== NCU06661 60S ribosomal protein L22, Neurospora crassa ==

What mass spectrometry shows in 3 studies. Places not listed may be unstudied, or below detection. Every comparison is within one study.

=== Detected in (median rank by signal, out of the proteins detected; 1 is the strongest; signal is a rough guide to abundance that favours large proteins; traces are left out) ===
• cultured cells — #350 of 3200 (2 studies, 190 to 520)
• mycelium — #610 of 3600 (1 study)
• conidia — #620 of 3600 (1 study)